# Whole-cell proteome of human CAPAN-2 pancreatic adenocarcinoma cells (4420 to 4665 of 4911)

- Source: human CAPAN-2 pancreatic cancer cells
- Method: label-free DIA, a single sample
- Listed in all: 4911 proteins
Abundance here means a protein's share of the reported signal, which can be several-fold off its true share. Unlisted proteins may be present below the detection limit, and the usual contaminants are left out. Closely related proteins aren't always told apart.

{"rank": 4420, "gene name": "PUM2", "name": "Pumilio homolog 2", "share (ppm)": 2.2}
{"rank": 4421, "gene name": "ADO", "name": "2-aminoethanethiol dioxygenase", "share (ppm)": 2.2}
{"rank": 4422, "gene name": "TMEM192", "name": "Transmembrane protein 192", "share (ppm)": 2.2}
{"rank": 4423, "gene name": "STK38L", "name": "Serine/threonine-protein kinase 38-like", "share (ppm)": 2.2}
{"rank": 4424, "gene name": "PPIAL4A", "name": "Peptidyl-prolyl cis-trans isomerase A-like 4A", "share (ppm)": 2.2}
{"rank": 4425, "gene name": "MAP4K5", "name": "Mitogen-activated protein kinase kinase kinase kinase 5", "share (ppm)": 2.2}
{"rank": 4426, "gene name": "SH3BP4", "name": "SH3 domain-binding protein 4", "share (ppm)": 2.2}
{"rank": 4427, "gene name": "TMEM223", "name": "Transmembrane protein 223", "share (ppm)": 2.2}
{"rank": 4428, "gene name": "ACADSB", "name": "Short/branched chain specific acyl-CoA dehydrogenase, mitochondrial", "share (ppm)": 2.2}
{"rank": 4429, "gene name": "PI4KA", "name": "Phosphatidylinositol 4-kinase alpha", "share (ppm)": 2.2}
{"rank": 4430, "gene name": "GNAI1", "name": "Guanine nucleotide-binding protein G(i) subunit alpha-1", "share (ppm)": 2.2}
{"rank": 4431, "gene name": "FAM118B", "name": "Protein FAM118B", "share (ppm)": 2.2}
{"rank": 4432, "gene name": "AIFM2", "name": "Ferroptosis suppressor protein 1", "share (ppm)": 2.2}
{"rank": 4433, "gene name": "PRKAG2", "name": "5'-AMP-activated protein kinase subunit gamma-2", "share (ppm)": 2.2}
{"rank": 4434, "gene name": "SMG8", "name": "Nonsense-mediated mRNA decay factor SMG8", "share (ppm)": 2.2}
{"rank": 4435, "gene name": "BCL2L15", "name": "Bcl-2-like protein 15", "share (ppm)": 2.2}
{"rank": 4436, "gene name": "CCNY", "name": "Cyclin-Y", "share (ppm)": 2.2}
{"rank": 4437, "gene name": "MTCL1", "name": "Microtubule cross-linking factor 1", "share (ppm)": 2.2}
{"rank": 4438, "gene name": "MPC2", "name": "Mitochondrial pyruvate carrier 2", "share (ppm)": 2.2}
{"rank": 4439, "gene name": "NEDD1", "name": "Protein NEDD1", "share (ppm)": 2.2}
{"rank": 4440, "gene name": "HYI", "name": "Putative hydroxypyruvate isomerase", "share (ppm)": 2.2}
{"rank": 4441, "gene name": "NMT2", "name": "Glycylpeptide N-tetradecanoyltransferase 2", "share (ppm)": 2.2}
{"rank": 4442, "gene name": "TSC2", "name": "Tuberin", "share (ppm)": 2.2}
{"rank": 4443, "gene name": "ZC3HAV1L", "name": "Zinc finger CCCH-type antiviral protein 1-like", "share (ppm)": 2.2}
{"rank": 4444, "gene name": "TRABD", "name": "TraB domain-containing protein", "share (ppm)": 2.2}
{"rank": 4445, "gene name": "MDN1", "name": "Midasin", "share (ppm)": 2.1}
{"rank": 4446, "gene name": "CAMK1D", "name": "Calcium/calmodulin-dependent protein kinase type 1D", "share (ppm)": 2.1}
{"rank": 4447, "gene name": "CES1", "name": "Liver carboxylesterase 1", "share (ppm)": 2.1}
{"rank": 4448, "gene name": "ZMYM3", "name": "Zinc finger MYM-type protein 3", "share (ppm)": 2.1}
{"rank": 4449, "gene name": "WDR6", "name": "tRNA (34-2'-O)-methyltransferase regulator WDR6", "share (ppm)": 2.1}
{"rank": 4450, "gene name": "SLC39A10", "name": "Zinc transporter ZIP10", "share (ppm)": 2.1}
{"rank": 4451, "gene name": "RAB27A", "name": "Ras-related protein Rab-27A", "share (ppm)": 2.1}
{"rank": 4452, "gene name": "NCK2", "name": "Cytoplasmic protein NCK2", "share (ppm)": 2.1}
{"rank": 4453, "gene name": "AKAP9", "name": "A-kinase anchor protein 9", "share (ppm)": 2.1}
{"rank": 4454, "gene name": "INTS11", "name": "Integrator complex subunit 11", "share (ppm)": 2.1}
{"rank": 4455, "gene name": "SLC38A2", "name": "Sodium-coupled neutral amino acid symporter 2", "share (ppm)": 2.1}
{"rank": 4456, "gene name": "AAR2", "name": "Protein AAR2 homolog", "share (ppm)": 2.1}
{"rank": 4457, "gene name": "NOL8", "name": "Nucleolar protein 8", "share (ppm)": 2.1}
{"rank": 4458, "gene name": "TRIM21", "name": "E3 ubiquitin-protein ligase TRIM21", "share (ppm)": 2.1}
{"rank": 4459, "gene name": "OSBPL11", "name": "Oxysterol-binding protein-related protein 11", "share (ppm)": 2.1}
{"rank": 4460, "gene name": "PLA2G4A", "name": "Cytosolic phospholipase A2", "share (ppm)": 2.1}
{"rank": 4461, "gene name": "IGFBP7", "name": "Insulin-like growth factor-binding protein 7", "share (ppm)": 2.1}
{"rank": 4462, "gene name": "CDK16", "name": "Cyclin-dependent kinase 16", "share (ppm)": 2.1}
{"rank": 4463, "gene name": "CRLF3", "name": "Cytokine receptor-like factor 3", "share (ppm)": 2.1}
{"rank": 4464, "gene name": "TEP1", "name": "Telomerase protein component 1", "share (ppm)": 2.1}
{"rank": 4465, "gene name": "VPS8", "name": "Vacuolar protein sorting-associated protein 8 homolog", "share (ppm)": 2.1}
{"rank": 4466, "gene name": "RBBP6", "name": "E3 ubiquitin-protein ligase RBBP6", "share (ppm)": 2.1}
{"rank": 4467, "gene name": "FBXL20", "name": "F-box/LRR-repeat protein 20", "share (ppm)": 2}
{"rank": 4468, "gene name": "RBPJ", "name": "Recombining binding protein suppressor of hairless", "share (ppm)": 2}
{"rank": 4469, "gene name": "PRORP", "name": "Mitochondrial ribonuclease P catalytic subunit", "share (ppm)": 2}
{"rank": 4470, "gene name": "PHF14", "name": "PHD finger protein 14", "share (ppm)": 2}
{"rank": 4471, "gene name": "MAP3K20", "name": "Mitogen-activated protein kinase kinase kinase 20", "share (ppm)": 2}
{"rank": 4472, "gene name": "PRMT3", "name": "Protein arginine N-methyltransferase 3", "share (ppm)": 2}
{"rank": 4473, "gene name": "NCAPD3", "name": "Condensin-2 complex subunit D3", "share (ppm)": 2}
{"rank": 4474, "gene name": "FBXW11", "name": "F-box/WD repeat-containing protein 11", "share (ppm)": 2}
{"rank": 4475, "gene name": "DOCK10", "name": "Dedicator of cytokinesis protein 10", "share (ppm)": 2}
{"rank": 4476, "gene name": "SUMF1", "name": "Formylglycine-generating enzyme", "share (ppm)": 2}
{"rank": 4477, "gene name": "KRI1", "name": "Protein KRI1 homolog", "share (ppm)": 2}
{"rank": 4478, "gene name": "PIGK", "name": "GPI-anchor transamidase", "share (ppm)": 2}
{"rank": 4479, "gene name": "CNNM4", "name": "Metal transporter CNNM4", "share (ppm)": 2}
{"rank": 4480, "gene name": "LLGL1", "name": "Lethal(2) giant larvae protein homolog 1", "share (ppm)": 2}
{"rank": 4481, "gene name": "KIF1B", "name": "Kinesin-like protein KIF1B", "share (ppm)": 2}
{"rank": 4482, "gene name": "TAF6", "name": "Transcription initiation factor TFIID subunit 6", "share (ppm)": 2}
{"rank": 4483, "gene name": "SERINC3", "name": "Serine incorporator 3", "share (ppm)": 2}
{"rank": 4484, "gene name": "OSBPL2", "name": "Oxysterol-binding protein-related protein 2", "share (ppm)": 2}
{"rank": 4485, "gene name": "CCDC71L", "name": "Coiled-coil domain-containing protein 71L", "share (ppm)": 2}
{"rank": 4486, "gene name": "IL13RA2", "name": "Interleukin-13 receptor subunit alpha-2", "share (ppm)": 2}
{"rank": 4487, "gene name": "SNX7", "name": "Sorting nexin-7", "share (ppm)": 2}
{"rank": 4488, "gene name": "ATPAF1", "name": "ATP synthase mitochondrial F1 complex assembly factor 1", "share (ppm)": 2}
{"rank": 4489, "gene name": "ARIH2", "name": "E3 ubiquitin-protein ligase ARIH2", "share (ppm)": 1.9}
{"rank": 4490, "gene name": "PLBD2", "name": "Putative phospholipase B-like 2", "share (ppm)": 1.9}
{"rank": 4491, "gene name": "KIAA0586", "name": "Protein TALPID3", "share (ppm)": 1.9}
{"rank": 4492, "gene name": "URI1", "name": "Unconventional prefoldin RPB5 interactor 1", "share (ppm)": 1.9}
{"rank": 4493, "gene name": "BCKDK", "name": "Branched-chain alpha-ketoacid dehydrogenase kinase", "share (ppm)": 1.9}
{"rank": 4494, "gene name": "FYTTD1", "name": "UAP56-interacting factor", "share (ppm)": 1.9}
{"rank": 4495, "gene name": "IRAK1", "name": "Interleukin-1 receptor-associated kinase 1", "share (ppm)": 1.9}
{"rank": 4496, "gene name": "CARNMT1", "name": "Carnosine N-methyltransferase", "share (ppm)": 1.9}
{"rank": 4497, "gene name": "PPP1R12C", "name": "Protein phosphatase 1 regulatory subunit 12C", "share (ppm)": 1.9}
{"rank": 4498, "gene name": "NT5DC2", "name": "5'-nucleotidase domain-containing protein 2", "share (ppm)": 1.9}
{"rank": 4499, "gene name": "OSTM1", "name": "Osteopetrosis-associated transmembrane protein 1", "share (ppm)": 1.9}
{"rank": 4500, "gene name": "OASL", "name": "2'-5'-oligoadenylate synthase-like protein", "share (ppm)": 1.9}
{"rank": 4501, "gene name": "ZFYVE16", "name": "Zinc finger FYVE domain-containing protein 16", "share (ppm)": 1.9}
{"rank": 4502, "gene name": "SFT2D3", "name": "Vesicle transport protein SFT2C", "share (ppm)": 1.9}
{"rank": 4503, "gene name": "PARL", "name": "Presenilin-associated rhomboid-like protein, mitochondrial", "share (ppm)": 1.9}
{"rank": 4504, "gene name": "ERCC2", "name": "General transcription and DNA repair factor IIH helicase subunit XPD", "share (ppm)": 1.9}
{"rank": 4505, "gene name": "CIP2A", "name": "Protein CIP2A", "share (ppm)": 1.9}
{"rank": 4506, "gene name": "UBQLN2", "name": "Ubiquilin-2", "share (ppm)": 1.9}
{"rank": 4507, "gene name": "RSL24D1", "name": "Probable ribosome biogenesis protein RLP24", "share (ppm)": 1.9}
{"rank": 4508, "gene name": "KAT7", "name": "Histone acetyltransferase KAT7", "share (ppm)": 1.9}
{"rank": 4509, "gene name": "TOR3A", "name": "Torsin-3A", "share (ppm)": 1.9}
{"rank": 4510, "gene name": "NIPA1", "name": "Magnesium transporter NIPA1", "share (ppm)": 1.9}
{"rank": 4511, "gene name": "MTFR1", "name": "Mitochondrial fission regulator 1", "share (ppm)": 1.9}
{"rank": 4512, "gene name": "GGACT", "name": "Gamma-glutamylaminecyclotransferase", "share (ppm)": 1.9}
{"rank": 4513, "gene name": "F10", "name": "Coagulation factor X", "share (ppm)": 1.9}
{"rank": 4514, "gene name": "VAMP5", "name": "Vesicle-associated membrane protein 5", "share (ppm)": 1.9}
{"rank": 4515, "gene name": "NOMO1", "name": "BOS complex subunit NOMO1", "share (ppm)": 1.8}
{"rank": 4516, "gene name": "COL3A1", "name": "Collagen alpha-1(III) chain", "share (ppm)": 1.8}
{"rank": 4517, "gene name": "HPGD", "name": "15-hydroxyprostaglandin dehydrogenase [NAD(+)]", "share (ppm)": 1.8}
{"rank": 4518, "gene name": "TCAF1", "name": "TRPM8 channel-associated factor 1", "share (ppm)": 1.8}
{"rank": 4519, "gene name": "PPIL2", "name": "RING-type E3 ubiquitin-protein ligase PPIL2", "share (ppm)": 1.8}
{"rank": 4520, "gene name": "FMC1", "name": "Protein FMC1 homolog", "share (ppm)": 1.8}
{"rank": 4521, "gene name": "USP36", "name": "Ubiquitin carboxyl-terminal hydrolase 36", "share (ppm)": 1.8}
{"rank": 4522, "gene name": "FOXRED1", "name": "FAD-dependent oxidoreductase domain-containing protein 1", "share (ppm)": 1.8}
{"rank": 4523, "gene name": "PPP2R5A", "name": "Serine/threonine-protein phosphatase 2A 56 kDa regulatory subunit alpha isoform", "share (ppm)": 1.8}
{"rank": 4524, "gene name": "MGAT2", "name": "Alpha-1,6-mannosyl-glycoprotein 2-beta-N-acetylglucosaminyltransferase", "share (ppm)": 1.8}
{"rank": 4525, "gene name": "EP300", "name": "Histone acetyltransferase p300", "share (ppm)": 1.8}
{"rank": 4526, "gene name": "FAM234A", "name": "Protein FAM234A", "share (ppm)": 1.8}
{"rank": 4527, "gene name": "NSMCE2", "name": "E3 SUMO-protein ligase NSE2", "share (ppm)": 1.8}
{"rank": 4528, "gene name": "RRP8", "name": "Ribosomal RNA-processing protein 8", "share (ppm)": 1.8}
{"rank": 4529, "gene name": "C2CD5", "name": "C2 domain-containing protein 5", "share (ppm)": 1.8}
{"rank": 4530, "gene name": "CDC42EP1", "name": "Cdc42 effector protein 1", "share (ppm)": 1.8}
{"rank": 4531, "gene name": "TMTC3", "name": "Protein O-mannosyl-transferase TMTC3", "share (ppm)": 1.8}
{"rank": 4532, "gene name": "ARHGEF12", "name": "Rho guanine nucleotide exchange factor 12", "share (ppm)": 1.8}
{"rank": 4533, "gene name": "COIL", "name": "Coilin", "share (ppm)": 1.8}
{"rank": 4534, "gene name": "PMFBP1", "name": "Polyamine-modulated factor 1-binding protein 1", "share (ppm)": 1.8}
{"rank": 4535, "gene name": "SLC12A4", "name": "Solute carrier family 12 member 4", "share (ppm)": 1.8}
{"rank": 4536, "gene name": "BTBD2", "name": "BTB/POZ domain-containing protein 2", "share (ppm)": 1.8}
{"rank": 4537, "gene name": "DPH5", "name": "Diphthine methyl ester synthase", "share (ppm)": 1.8}
{"rank": 4538, "gene name": "AATF", "name": "Protein AATF", "share (ppm)": 1.8}
{"rank": 4539, "gene name": "METTL13", "name": "eEF1A lysine and N-terminal methyltransferase", "share (ppm)": 1.8}
{"rank": 4540, "gene name": "PHF3", "name": "PHD finger protein 3", "share (ppm)": 1.8}
{"rank": 4541, "gene name": "TMEM51", "name": "Transmembrane protein 51", "share (ppm)": 1.8}
{"rank": 4542, "gene name": "TRIM26", "name": "Tripartite motif-containing protein 26", "share (ppm)": 1.8}
{"rank": 4543, "gene name": "SLC12A7", "name": "Solute carrier family 12 member 7", "share (ppm)": 1.8}
{"rank": 4544, "gene name": "ELP3", "name": "Elongator complex protein 3", "share (ppm)": 1.8}
{"rank": 4545, "gene name": "SLC12A9", "name": "Solute carrier family 12 member 9", "share (ppm)": 1.8}
{"rank": 4546, "gene name": "YES1", "name": "Tyrosine-protein kinase Yes", "share (ppm)": 1.8}
{"rank": 4547, "gene name": "EHMT1", "name": "Histone-lysine N-methyltransferase EHMT1", "share (ppm)": 1.8}
{"rank": 4548, "gene name": "HSPG2", "name": "Basement membrane-specific heparan sulfate proteoglycan core protein", "share (ppm)": 1.7}
{"rank": 4549, "gene name": "ASCC1", "name": "Activating signal cointegrator 1 complex subunit 1", "share (ppm)": 1.7}
{"rank": 4550, "gene name": "ARL2BP", "name": "ADP-ribosylation factor-like protein 2-binding protein", "share (ppm)": 1.7}
{"rank": 4551, "gene name": "MAPK8", "name": "Mitogen-activated protein kinase 8", "share (ppm)": 1.7}
{"rank": 4552, "gene name": "EML6", "name": "Echinoderm microtubule-associated protein-like 6", "share (ppm)": 1.7}
{"rank": 4553, "gene name": "ZCCHC9", "name": "Zinc finger CCHC domain-containing protein 9", "share (ppm)": 1.7}
{"rank": 4554, "gene name": "PPP2R5C", "name": "Serine/threonine-protein phosphatase 2A 56 kDa regulatory subunit gamma isoform", "share (ppm)": 1.7}
{"rank": 4555, "gene name": "IFT27", "name": "Intraflagellar transport protein 27 homolog", "share (ppm)": 1.7}
{"rank": 4556, "gene name": "GBP7", "name": "Guanylate-binding protein 7", "share (ppm)": 1.7}
{"rank": 4557, "gene name": "TFB1M", "name": "Dimethyladenosine transferase 1, mitochondrial", "share (ppm)": 1.7}
{"rank": 4558, "gene name": "PABIR2", "name": "PABIR family member 2", "share (ppm)": 1.7}
{"rank": 4559, "gene name": "TSR2", "name": "Pre-rRNA-processing protein TSR2 homolog", "share (ppm)": 1.7}
{"rank": 4560, "gene name": "RNF149", "name": "E3 ubiquitin-protein ligase RNF149", "share (ppm)": 1.7}
{"rank": 4561, "gene name": "RHPN2", "name": "Rhophilin-2", "share (ppm)": 1.7}
{"rank": 4562, "gene name": "DHPS", "name": "Deoxyhypusine synthase", "share (ppm)": 1.7}
{"rank": 4563, "gene name": "KIF22", "name": "Kinesin-like protein KIF22", "share (ppm)": 1.7}
{"rank": 4564, "gene name": "NSUN4", "name": "5-cytosine rRNA methyltransferase NSUN4", "share (ppm)": 1.7}
{"rank": 4565, "gene name": "GSTM1", "name": "Glutathione S-transferase Mu 1", "share (ppm)": 1.7}
{"rank": 4566, "gene name": "HSPB6", "name": "Heat shock protein beta-6", "share (ppm)": 1.6}
{"rank": 4567, "gene name": "L1RE1", "name": "LINE-1 retrotransposable element ORF1 protein", "share (ppm)": 1.6}
{"rank": 4568, "gene name": "LRRC8A", "name": "Volume-regulated anion channel subunit LRRC8A", "share (ppm)": 1.6}
{"rank": 4569, "gene name": "TDP2", "name": "Tyrosyl-DNA phosphodiesterase 2", "share (ppm)": 1.6}
{"rank": 4570, "gene name": "PIP4K2B", "name": "Phosphatidylinositol 5-phosphate 4-kinase type-2 beta", "share (ppm)": 1.6}
{"rank": 4571, "gene name": "PPP1R10", "name": "Serine/threonine-protein phosphatase 1 regulatory subunit 10", "share (ppm)": 1.6}
{"rank": 4572, "gene name": "TCEAL1", "name": "Transcription elongation factor A protein-like 1", "share (ppm)": 1.6}
{"rank": 4573, "gene name": "TTI2", "name": "TELO2-interacting protein 2", "share (ppm)": 1.6}
{"rank": 4574, "gene name": "RBMX2", "name": "RNA-binding motif protein, X-linked 2", "share (ppm)": 1.6}
{"rank": 4575, "gene name": "CAPN7", "name": "Calpain-7", "share (ppm)": 1.6}
{"rank": 4576, "gene name": "RPUSD4", "name": "Pseudouridylate synthase RPUSD4, mitochondrial", "share (ppm)": 1.6}
{"rank": 4577, "gene name": "SMAD9", "name": "Mothers against decapentaplegic homolog 9", "share (ppm)": 1.6}
{"rank": 4578, "gene name": "SMC5", "name": "Structural maintenance of chromosomes protein 5", "share (ppm)": 1.6}
{"rank": 4579, "gene name": "FHOD1", "name": "FH1/FH2 domain-containing protein 1", "share (ppm)": 1.6}
{"rank": 4580, "gene name": "FTL", "name": "Ferritin light chain", "share (ppm)": 1.6}
{"rank": 4581, "gene name": "IMP4", "name": "U3 small nucleolar ribonucleoprotein protein IMP4", "share (ppm)": 1.6}
{"rank": 4582, "gene name": "FASTKD5", "name": "FAST kinase domain-containing protein 5, mitochondrial", "share (ppm)": 1.6}
{"rank": 4583, "gene name": "NOS1AP", "name": "Carboxyl-terminal PDZ ligand of neuronal nitric oxide synthase protein", "share (ppm)": 1.6}
{"rank": 4584, "gene name": "GPN1", "name": "GPN-loop GTPase 1", "share (ppm)": 1.6}
{"rank": 4585, "gene name": "GTF3C2", "name": "General transcription factor 3C polypeptide 2", "share (ppm)": 1.6}
{"rank": 4586, "gene name": "DDB2", "name": "DNA damage-binding protein 2", "share (ppm)": 1.6}
{"rank": 4587, "gene name": "PIK3R2", "name": "Phosphatidylinositol 3-kinase regulatory subunit beta", "share (ppm)": 1.5}
{"rank": 4588, "gene name": "MEF2D", "name": "Myocyte-specific enhancer factor 2D", "share (ppm)": 1.5}
{"rank": 4589, "gene name": "GLRX", "name": "Glutaredoxin-1", "share (ppm)": 1.5}
{"rank": 4590, "gene name": "ABCB1", "name": "ATP-dependent translocase ABCB1", "share (ppm)": 1.5}
{"rank": 4591, "gene name": "NAA30", "name": "N-alpha-acetyltransferase 30", "share (ppm)": 1.5}
{"rank": 4592, "gene name": "ZMIZ1", "name": "Zinc finger MIZ domain-containing protein 1", "share (ppm)": 1.5}
{"rank": 4593, "gene name": "PDLIM4", "name": "PDZ and LIM domain protein 4", "share (ppm)": 1.5}
{"rank": 4594, "gene name": "ANK1", "name": "Ankyrin-1", "share (ppm)": 1.5}
{"rank": 4595, "gene name": "ABI2", "name": "Abl interactor 2", "share (ppm)": 1.5}
{"rank": 4596, "gene name": "UIMC1", "name": "BRCA1-A complex subunit RAP80", "share (ppm)": 1.5}
{"rank": 4597, "gene name": "F11", "name": "Coagulation factor XI", "share (ppm)": 1.5}
{"rank": 4598, "gene name": "IGFBP2", "name": "Insulin-like growth factor-binding protein 2", "share (ppm)": 1.5}
{"rank": 4599, "gene name": "IGFBP1", "name": "Insulin-like growth factor-binding protein 1", "share (ppm)": 1.5}
{"rank": 4600, "gene name": "GID8", "name": "Glucose-induced degradation protein 8 homolog", "share (ppm)": 1.5}
{"rank": 4601, "gene name": "TRIM33", "name": "E3 ubiquitin-protein ligase TRIM33", "share (ppm)": 1.5}
{"rank": 4602, "gene name": "UNG", "name": "Uracil-DNA glycosylase", "share (ppm)": 1.5}
{"rank": 4603, "gene name": "SPIN1", "name": "Spindlin-1", "share (ppm)": 1.5}
{"rank": 4604, "gene name": "LIPA", "name": "Lysosomal acid lipase/cholesteryl ester hydrolase", "share (ppm)": 1.5}
{"rank": 4605, "gene name": "TLN2", "name": "Talin-2", "share (ppm)": 1.4}
{"rank": 4606, "gene name": "SUMO4", "name": "Small ubiquitin-related modifier 4", "share (ppm)": 1.4}
{"rank": 4607, "gene name": "HCK", "name": "Tyrosine-protein kinase HCK", "share (ppm)": 1.4}
{"rank": 4608, "gene name": "CC2D1B", "name": "Coiled-coil and C2 domain-containing protein 1B", "share (ppm)": 1.4}
{"rank": 4609, "gene name": "TTC27", "name": "Tetratricopeptide repeat protein 27", "share (ppm)": 1.4}
{"rank": 4610, "gene name": "JMJD6", "name": "Bifunctional arginine demethylase and lysyl-hydroxylase JMJD6", "share (ppm)": 1.4}
{"rank": 4611, "gene name": "ANAPC1", "name": "Anaphase-promoting complex subunit 1", "share (ppm)": 1.4}
{"rank": 4612, "gene name": "FAP", "name": "Prolyl endopeptidase FAP", "share (ppm)": 1.4}
{"rank": 4613, "gene name": "HOMER3", "name": "Homer protein homolog 3", "share (ppm)": 1.4}
{"rank": 4614, "gene name": "HIF1AN", "name": "Hypoxia-inducible factor 1-alpha inhibitor", "share (ppm)": 1.4}
{"rank": 4615, "gene name": "ICA1", "name": "Islet cell autoantigen 1", "share (ppm)": 1.4}
{"rank": 4616, "gene name": "MASP1", "name": "Mannan-binding lectin serine protease 1", "share (ppm)": 1.4}
{"rank": 4617, "gene name": "CCDC134", "name": "Coiled-coil domain-containing protein 134", "share (ppm)": 1.4}
{"rank": 4618, "gene name": "CHEK2", "name": "Serine/threonine-protein kinase Chk2", "share (ppm)": 1.4}
{"rank": 4619, "gene name": "APOBEC3F", "name": "DNA dC->dU-editing enzyme APOBEC-3F", "share (ppm)": 1.4}
{"rank": 4620, "gene name": "NSD2", "name": "Histone-lysine N-methyltransferase NSD2", "share (ppm)": 1.4}
{"rank": 4621, "gene name": "RAB33B", "name": "Ras-related protein Rab-33B", "share (ppm)": 1.4}
{"rank": 4622, "gene name": "EOGT", "name": "EGF domain-specific O-linked N-acetylglucosamine transferase", "share (ppm)": 1.4}
{"rank": 4623, "gene name": "LRCH3", "name": "DISP complex protein LRCH3", "share (ppm)": 1.4}
{"rank": 4624, "gene name": "GALNT4", "name": "Polypeptide N-acetylgalactosaminyltransferase 4", "share (ppm)": 1.4}
{"rank": 4625, "gene name": "COX11", "name": "Cytochrome c oxidase assembly protein COX11, mitochondrial", "share (ppm)": 1.4}
{"rank": 4626, "gene name": "HPF1", "name": "Histone PARylation factor 1", "share (ppm)": 1.4}
{"rank": 4627, "gene name": "CHD8", "name": "Chromodomain-helicase-DNA-binding protein 8", "share (ppm)": 1.4}
{"rank": 4628, "gene name": "GEMIN8", "name": "Gem-associated protein 8", "share (ppm)": 1.4}
{"rank": 4629, "gene name": "HSF1", "name": "Heat shock factor protein 1", "share (ppm)": 1.4}
{"rank": 4630, "gene name": "ZMYM4", "name": "Zinc finger MYM-type protein 4", "share (ppm)": 1.4}
{"rank": 4631, "gene name": "PPP1R21", "name": "Protein phosphatase 1 regulatory subunit 21", "share (ppm)": 1.4}
{"rank": 4632, "gene name": "FBXL18", "name": "F-box/LRR-repeat protein 18", "share (ppm)": 1.4}
{"rank": 4633, "gene name": "CAVIN2", "name": "Caveolae-associated protein 2", "share (ppm)": 1.4}
{"rank": 4634, "gene name": "TSPAN4", "name": "Tetraspanin-4", "share (ppm)": 1.3}
{"rank": 4635, "gene name": "PLCG1", "name": "1-phosphatidylinositol 4,5-bisphosphate phosphodiesterase gamma-1", "share (ppm)": 1.3}
{"rank": 4636, "gene name": "RPS6KB1", "name": "Ribosomal protein S6 kinase beta-1", "share (ppm)": 1.3}
{"rank": 4637, "gene name": "MORC3", "name": "MORC family CW-type zinc finger protein 3", "share (ppm)": 1.3}
{"rank": 4638, "gene name": "ZFP36L1", "name": "mRNA decay activator protein ZFP36L1", "share (ppm)": 1.3}
{"rank": 4639, "gene name": "DDR2", "name": "Discoidin domain-containing receptor 2", "share (ppm)": 1.3}
{"rank": 4640, "gene name": "TBP", "name": "TATA-box-binding protein", "share (ppm)": 1.3}
{"rank": 4641, "gene name": "AHCYL2", "name": "Adenosylhomocysteinase 3", "share (ppm)": 1.3}
{"rank": 4642, "gene name": "ZFAND6", "name": "AN1-type zinc finger protein 6", "share (ppm)": 1.3}
{"rank": 4643, "gene name": "TMEM115", "name": "Transmembrane protein 115", "share (ppm)": 1.3}
{"rank": 4644, "gene name": "HIP1", "name": "Huntingtin-interacting protein 1", "share (ppm)": 1.3}
{"rank": 4645, "gene name": "TSPAN14", "name": "Tetraspanin-14", "share (ppm)": 1.3}
{"rank": 4646, "gene name": "KIF1A", "name": "Kinesin-like protein KIF1A", "share (ppm)": 1.3}
{"rank": 4647, "gene name": "RABGAP1L", "name": "Rab GTPase-activating protein 1-like, isoform 10", "share (ppm)": 1.3}
{"rank": 4648, "gene name": "ABCB8", "name": "Mitochondrial potassium channel ATP-binding subunit", "share (ppm)": 1.3}
{"rank": 4649, "gene name": "NUF2", "name": "Kinetochore protein Nuf2", "share (ppm)": 1.3}
{"rank": 4650, "gene name": "TNFRSF10B", "name": "Tumor necrosis factor receptor superfamily member 10B", "share (ppm)": 1.3}
{"rank": 4651, "gene name": "LAMA5", "name": "Laminin subunit alpha-5", "share (ppm)": 1.3}
{"rank": 4652, "gene name": "MOSPD2", "name": "Motile sperm domain-containing protein 2", "share (ppm)": 1.3}
{"rank": 4653, "gene name": "PHKA1", "name": "Phosphorylase b kinase regulatory subunit alpha, skeletal muscle isoform", "share (ppm)": 1.3}
{"rank": 4654, "gene name": "RANBP6", "name": "Ran-binding protein 6", "share (ppm)": 1.3}
{"rank": 4655, "gene name": "MARS2", "name": "Methionine--tRNA ligase, mitochondrial", "share (ppm)": 1.3}
{"rank": 4656, "gene name": "GRAMD2B", "name": "GRAM domain-containing protein 2B", "share (ppm)": 1.3}
{"rank": 4657, "gene name": "FAM133A", "name": "Protein FAM133A", "share (ppm)": 1.3}
{"rank": 4658, "gene name": "CEP43", "name": "Centrosomal protein 43", "share (ppm)": 1.3}
{"rank": 4659, "gene name": "IQGAP2", "name": "Ras GTPase-activating-like protein IQGAP2", "share (ppm)": 1.3}
{"rank": 4660, "gene name": "PYGM", "name": "Glycogen phosphorylase, muscle form", "share (ppm)": 1.3}
{"rank": 4661, "gene name": "MT1E", "name": "Metallothionein-1E", "share (ppm)": 1.3}
{"rank": 4662, "gene name": "TNS1", "name": "Tensin-1", "share (ppm)": 1.3}
{"rank": 4663, "gene name": "MAP2K4", "name": "Dual specificity mitogen-activated protein kinase kinase 4", "share (ppm)": 1.3}
{"rank": 4664, "gene name": "NOP53", "name": "Ribosome biogenesis protein NOP53", "share (ppm)": 1.3}
{"rank": 4665, "gene name": "RBM38", "name": "RNA-binding protein 38", "share (ppm)": 1.3}